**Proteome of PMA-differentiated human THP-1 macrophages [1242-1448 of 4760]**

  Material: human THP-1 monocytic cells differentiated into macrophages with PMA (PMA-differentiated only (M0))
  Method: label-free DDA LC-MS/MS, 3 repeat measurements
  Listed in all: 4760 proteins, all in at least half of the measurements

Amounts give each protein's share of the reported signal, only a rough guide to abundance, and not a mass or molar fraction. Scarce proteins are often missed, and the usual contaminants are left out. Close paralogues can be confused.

HMGCS1 [Q01581]: 85 ppm; ATP6V1H [Q9UI12]: 84 ppm; RBM12 [Q9NTZ6]: 84 ppm; GLOD4 [Q9HC38]: 84 ppm; UCHL3 [P15374]: 84 ppm; EIF2B4 [Q9UI10]: 84 ppm; SERPINB1 [P30740]: 84 ppm; BZW1 [Q7L1Q6]: 84 ppm; CASP1 [P29466]: 84 ppm; IFIT3 [O14879]: 83 ppm; ACP1 [P24666]: 83 ppm; NAT10 [Q9H0A0]: 83 ppm.
UQCRH [P07919]: 83 ppm; GNL3 [Q9BVP2]: 83 ppm; DCTN1 [Q14203]: 83 ppm; RAD21 [O60216]: 83 ppm; JPT1 [Q9UK76]: 83 ppm; DNAJB1 [P25685]: 83 ppm; TPP1 [O14773]: 82 ppm; ERMP1 [Q7Z2K6]: 82 ppm; ARHGAP17 [Q68EM7]: 82 ppm; PRTN3 [P24158]: 82 ppm; SH3GL1 [Q99961]: 82 ppm; ILKAP [Q9H0C8]: 82 ppm.
WIPF1 [O43516]: 82 ppm; PLEKHO2 [Q8TD55]: 82 ppm; PRKAR1A [P10644]: 82 ppm; WAS [P42768]: 82 ppm; PDHB [P11177]: 82 ppm; TOMM40 [O96008]: 81 ppm; UBE2D3 [P61077]: 81 ppm; YTHDF3 [Q7Z739]: 81 ppm; PPP3CA [Q08209]: 81 ppm; SNRPF [P62306]: 81 ppm; TTC1 [Q99614]: 81 ppm; ALDH1L2 [Q3SY69]: 81 ppm.
SACM1L [Q9NTJ5]: 81 ppm; WDR77 [Q9BQA1]: 81 ppm; ABHD12 [Q8N2K0]: 81 ppm; CIAPIN1 [Q6FI81]: 81 ppm; NUMB [P49757]: 81 ppm; SRP9 [P49458]: 80 ppm; SRSF10 [O75494]: 80 ppm; PPP1R9B [Q96SB3]: 80 ppm; PTK2B [Q14289]: 80 ppm; PPP1R7 [Q15435]: 80 ppm; P4HA1 [P13674]: 80 ppm; SART1 [O43290]: 80 ppm.
ADRM1 [Q16186]: 80 ppm; RABL6 [Q3YEC7]: 80 ppm; SGTA [O43765]: 80 ppm; LRRC47 [Q8N1G4]: 80 ppm; NDUFS1 [P28331]: 79 ppm; LPCAT2 [Q7L5N7]: 79 ppm; ACAA2 [P42765]: 79 ppm; CMPK2 [Q5EBM0]: 79 ppm; NUP98 [P52948]: 79 ppm; BAG3 [O95817]: 78 ppm; PLXNB2 [O15031]: 78 ppm; COPS5 [Q92905]: 78 ppm.
DDX18 [Q9NVP1]: 78 ppm; MAGEB2 [O15479]: 78 ppm; RECQL [P46063]: 78 ppm; ATP13A1 [Q9HD20]: 78 ppm; AIMP2 [Q13155]: 77 ppm; BOLA2 [Q9H3K6]: 77 ppm; CYBA [P13498]: 77 ppm; RBM15 [Q96T37]: 77 ppm; LAMTOR1 [Q6IAA8]: 77 ppm; AP1G1 [O43747]: 77 ppm; TXNDC17 [Q9BRA2]: 77 ppm; VPS13C [Q709C8]: 76 ppm.
NAGK [Q9UJ70]: 76 ppm; CCDC88A [Q3V6T2]: 76 ppm; CHCHD3 [Q9NX63]: 76 ppm; NDUFA4 [O00483]: 76 ppm; HMBS [P08397]: 76 ppm; MOGS [Q13724]: 76 ppm; PKN1 [Q16512]: 76 ppm; PSMB6 [P28072]: 75 ppm; COPZ1 [P61923]: 75 ppm; XPO7 [Q9UIA9]: 75 ppm; PBDC1 [Q9BVG4]: 75 ppm; TSN [Q15631]: 75 ppm.
JPT2 [Q9H910]: 75 ppm; STK4 [Q13043]: 75 ppm; MYCBP [Q99417]: 75 ppm; ARHGAP18 [Q8N392]: 75 ppm; SNRNP40 [Q96DI7]: 75 ppm; SSBP1 [Q04837]: 74 ppm; OPA1 [O60313]: 74 ppm; COX7A2 [P14406]: 74 ppm; ATP6V1D [Q9Y5K8]: 74 ppm; LSM2 [Q9Y333]: 74 ppm; ATG3 [Q9NT62]: 74 ppm; PI4K2A [Q9BTU6]: 74 ppm.
NENF [Q9UMX5]: 74 ppm; UGDH [O60701]: 74 ppm; PIP4K2A [P48426]: 73 ppm; FDFT1 [P37268]: 73 ppm; NOP2 [P46087]: 73 ppm; SART3 [Q15020]: 73 ppm; TRIP6 [Q15654]: 73 ppm; FAM120A [Q9NZB2]: 73 ppm; TXNDC5 [Q8NBS9]: 73 ppm; GTPBP4 [Q9BZE4]: 73 ppm; TRMT10C [Q7L0Y3]: 73 ppm; MARS1 [P56192]: 73 ppm.
DNAJC9 [Q8WXX5]: 72 ppm; SRSF11 [Q05519]: 72 ppm; RAB18 [Q9NP72]: 72 ppm; U2SURP [O15042]: 72 ppm; NUFIP2 [Q7Z417]: 72 ppm; CYB5B [O43169]: 72 ppm; RPA1 [P27694]: 72 ppm; RPF2 [Q9H7B2]: 72 ppm; NUP205 [Q92621]: 72 ppm; LCP2 [Q13094]: 72 ppm; TMA7 [Q9Y2S6]: 72 ppm; UROD [P06132]: 72 ppm.
GATD3B [A0A0B4J2D5]: 72 ppm; CARS1 [P49589]: 71 ppm; RNASEH2C [Q8TDP1]: 71 ppm; SWAP70 [Q9UH65]: 71 ppm; NIBAN1 [Q9BZQ8]: 71 ppm; SRGAP2 [O75044]: 71 ppm; ZC3H11A [O75152]: 71 ppm; GAA [P10253]: 71 ppm; IRF5 [Q13568]: 71 ppm; POLR2B [P30876]: 71 ppm; CD63 [P08962]: 71 ppm; SULT1A1 [P50225]: 71 ppm.
NFKB1 [P19838]: 71 ppm; AP1B1 [Q10567]: 71 ppm; DIS3 [Q9Y2L1]: 71 ppm; BST1 [Q10588]: 70 ppm; THOP1 [P52888]: 70 ppm; USP9X [Q93008]: 70 ppm; PRPF4 [O43172]: 70 ppm; PPID [Q08752]: 70 ppm; PDLIM7 [Q9NR12]: 70 ppm; UBA3 [Q8TBC4]: 70 ppm; NOLC1 [Q14978]: 70 ppm; VAV3 [Q9UKW4]: 70 ppm.
XRCC1 [P18887]: 70 ppm; BCAT1 [P54687]: 70 ppm; TOMM70 [O94826]: 70 ppm; VBP1 [P61758]: 70 ppm; SCCPDH [Q8NBX0]: 70 ppm; ATP5MF [P56134]: 70 ppm; LAMTOR3 [Q9UHA4]: 70 ppm; MOB1B [Q7L9L4]: 69 ppm; VTA1 [Q9NP79]: 69 ppm; CHMP4A [Q9BY43]: 69 ppm; FAH [P16930]: 69 ppm; WDR26 [Q9H7D7]: 69 ppm.
RRS1 [Q15050]: 69 ppm; NEK9 [Q8TD19]: 69 ppm; PAFAH1B3 [Q15102]: 69 ppm; BOP1 [Q14137]: 69 ppm; INPPL1 [O15357]: 68 ppm; EDF1 [O60869]: 68 ppm; PSMB10 [P40306]: 68 ppm; PAXX [Q9BUH6]: 68 ppm; HSDL2 [Q6YN16]: 68 ppm; CTBP1 [Q13363]: 68 ppm; SNX9 [Q9Y5X1]: 68 ppm; POLDIP3 [Q9BY77]: 68 ppm.
AK3 [Q9UIJ7]: 68 ppm; ERAP1 [Q9NZ08]: 68 ppm; SNRPE [P62304]: 68 ppm; NRAS [P01111]: 68 ppm; DTX3L [Q8TDB6]: 68 ppm; NAA10 [P41227]: 68 ppm; GRIPAP1 [Q4V328]: 67 ppm; PDAP1 [Q13442]: 67 ppm; DNMT1 [P26358]: 67 ppm; NCBP1 [Q09161]: 67 ppm; MBP [P02686]: 67 ppm; GBE1 [Q04446]: 67 ppm.
PICALM [Q13492]: 67 ppm; NDUFS3 [O75489]: 67 ppm; ACSL3 [O95573]: 66 ppm; NAA50 [Q9GZZ1]: 66 ppm; SERPINB10 [P48595]: 66 ppm; SNAP23 [O00161]: 66 ppm; RAB8B [Q92930]: 66 ppm; S100A10 [P60903]: 66 ppm; MPST [P25325]: 66 ppm; IPO4 [Q8TEX9]: 66 ppm; NUB1 [Q9Y5A7]: 66 ppm; SCAMP2 [O15127]: 66 ppm.
LSM8 [O95777]: 66 ppm; PSMD8 [P48556]: 66 ppm; PTPN1 [P18031]: 66 ppm; HLA-B [P01889]: 66 ppm; ATP6V1G1 [O75348]: 65 ppm; DARS2 [Q6PI48]: 65 ppm; GSTK1 [Q9Y2Q3]: 65 ppm; SCAMP3 [O14828]: 65 ppm; EIF2B1 [Q14232]: 65 ppm; NDUFS2 [O75306]: 65 ppm; NEMF [O60524]: 65 ppm; SBDS [Q9Y3A5]: 65 ppm.
BRIX1 [Q8TDN6]: 65 ppm; ATP2B1 [P20020]: 65 ppm; PURB [Q96QR8]: 65 ppm.